Sus scrofa CAP1 (Adenylyl cyclase-associated protein)

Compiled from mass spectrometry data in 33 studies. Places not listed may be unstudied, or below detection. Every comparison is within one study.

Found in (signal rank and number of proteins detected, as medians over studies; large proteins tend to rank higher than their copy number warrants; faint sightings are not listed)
peripheral blood mononuclear cells — no. 36 of 2800 (1 study)
airway leukocytes — no. 67 of 2400 (1 study)
artery — no. 63 of 2100 (1 study)
lung lower lobe — no. 88 of 3200 (1 study)
stomach pylorus — no. 94 of 3000 (1 study)
lung upper lobe — no. 96 of 2900 (1 study)
jejunum — no. 90 of 1300 (1 study)
ileum — no. 150 of 3300 (1 study)
IPEC-J2 cells — no. 120 of 2000 (1 study)
jejunum — no. 150 of 3500 (1 study)
endometrium — no. 200 of 5100 (1 study)
duodenum — no. 170 of 3500 (1 study)
jejunum (Sus scrofa domesticus with Porcine epidemic diarrhea virus) — no. 110 of 1300 (1 study)
lung — no. 160 of 2800 (2 studies, 75 to 250)
IPEC-J2 cells (Sus scrofa with Salmonella enterica) — no. 140 of 2100 (1 study)
lung — no. 200 of 4200 (2 studies, 130 to 280)
oocytes — no. 130 of 1700 (1 study)
stomach fundus — no. 160 of 2400 (1 study)
cerebral cortex — no. 220 of 4600 (1 study)
kidney — no. 200 of 3300 (1 study)
breast — no. 170 of 2200 (1 study)
caudate nucleus — no. 280 of 5100 (1 study)
anterior pituitary cells — no. 350 of 6400 (1 study)
distal colon — no. 310 of 3200 (1 study)
liver — no. 410 of 3700 (2 studies, 370 to 440)
left atrium — no. 500 of 5200 (1 study)
right atrium — no. 550 of 5200 (1 study)
cecum — no. 500 of 3500 (1 study)
glomerulus — no. 350 of 1400 (1 study)
right ventricle — no. 690 of 5000 (1 study)
proximal colon — no. 620 of 3500 (1 study)
pancreas — no. 930 of 6500 (2 studies, 410 to 1400)
left ventricle — no. 840 of 5000 (1 study)
granulosa cells — no. 780 of 3700 (2 studies, 400 to 1200)
pancreatic ductal organoids — no. 1200 of 8300 (1 study)
heart left ventricle — no. 670 of 2400 (2 studies, 630 to 710)
longissimus dorsi muscle — no. 1400 of 5100 (1 study)
fermented sausage (Sus scrofa with Lactococcus lactis) — no. 850 of 1900 (1 study)
heart — no. 1200 of 2400 (1 study)
skeletal muscle — no. 1400 of 3000 (1 study)

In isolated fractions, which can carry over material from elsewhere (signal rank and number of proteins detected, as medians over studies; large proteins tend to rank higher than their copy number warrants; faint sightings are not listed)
artery, decellularized extracellular matrix — no. 99 of 2400 (1 study)
gastric parietal cells, tubulovesicles — no. 200 of 2400 (1 study)
gastric parietal cells, stimulation-associated vesicles — no. 220 of 2400 (1 study)
kidney, cytosol — no. 260 of 1600 (1 study)
liver, cytosol — no. 260 of 1300 (1 study)
seminal plasma, extracellular vesicles — no. 460 of 1800 (1 study)

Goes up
Duchenne muscular dystrophy model (DMD exon 52 deletion) vs wild type, in skeletal muscle (tibialis cranialis) of 3.5-month-old pigs: 2.4-fold (n=3)